== Live pathobiont cocktail versus untreated: human preterm infant intestinal organoid monolayers at 24 h ==

Epithelial monolayers from a preterm infant's ileal organoids were placed in an anaerobic co-culture system mimicking the gut's oxygen gradient. A live cocktail of nine bacterial species, isolated from preterm infant stool and representing the most common pathobionts of the preterm gut, was added apically for 24 h and compared with untreated monolayers. Only human proteins were quantified.

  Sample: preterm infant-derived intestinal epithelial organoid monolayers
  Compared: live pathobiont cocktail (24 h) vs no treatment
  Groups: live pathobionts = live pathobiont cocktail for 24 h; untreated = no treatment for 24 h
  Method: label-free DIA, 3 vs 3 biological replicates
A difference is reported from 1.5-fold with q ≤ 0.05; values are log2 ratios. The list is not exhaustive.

Of 6319 proteins compared, 16 were higher and 13 lower in “live pathobionts” than in “untreated”.

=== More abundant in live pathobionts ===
Ferritin light chain (FTL): +1.7, q=0.04; Macrophage migration inhibitory factor (MIF): +1.0, q=0.05; Interleukin-18 (IL18): +0.9, q=0.04; Prosaposin (PSAP): +0.9, q=0.02; Stathmin (STMN1): +0.8, q=0.05; Thioredoxin-interacting protein (TXNIP): +0.8, q=0.04; Protein S100-P (S100P): +0.7, q=0.05; Clathrin light chain B (CLTB): +0.7, q=0.05; Triple QxxK/R motif-containing protein (TRIQK): +0.7, q=0.04.

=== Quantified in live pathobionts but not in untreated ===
Ankyrin repeat and SOCS box protein 6 (ASB6): 3/3 replicates; Interferon-related developmental regulator 2 (IFRD2): 3/3 replicates; Phosphatidylinositol 3,4,5-trisphosphate 5-phosphatase 1 (INPP5D): 3/3 replicates; YEATS domain-containing protein 2 (YEATS2): 3/3 replicates; Translocating chain-associated membrane protein 2 (TRAM2): 3/3 replicates; SAM domain-containing protein SAMSN-1 (SAMSN1): 3/3 replicates; Metallothionein-1M (MT1M): 3/3 replicates.

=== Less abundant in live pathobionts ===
INO80 complex subunit C (INO80C): -2.1, q=0.05; Proline-rich protein 15 (PRR15): -1.4, q=0.002; Solute carrier organic anion transporter family member 2B1 (SLCO2B1): -1.1, q=0.05; Melanoma-associated antigen D4 (MAGED4): -0.9, q=0.05; Proline-rich protein 15-like protein (PRR15L): -0.8, q=0.009; DnaJ homolog subfamily B member 12 (DNAJB12): -0.8, q=0.04; BCL2/adenovirus E1B 19 kDa protein-interacting protein 3 (BNIP3): -0.7, q=0.04; Beta-1,3-galactosyl-O-glycosyl-glycoprotein beta-1,6-N-acetylglucosaminyltransferase (GCNT1): -0.7, q=0.04; Protein cordon-bleu (COBL): -0.7, q=0.04; Stearoyl-CoA desaturase (SCD): -0.6, q=0.04; Protein disulfide isomerase CRELD1 (CRELD1): -0.6, q=0.05; Chloride intracellular channel protein 5 (CLIC5): -0.6, q=0.02; Non-histone chromosomal protein HMG-14 (HMGN1): -0.6, q=0.04.

Several rises fit an epithelial response to bacteria: the cytokines IL-18 and MIF, ferritin light chain (iron sequestration), and the stress-responsive TXNIP. Some bacterial peptides can resemble conserved human proteins, so a few host identifications in co-culture may be mismatches. The bacterial community was not monitored during co-culture.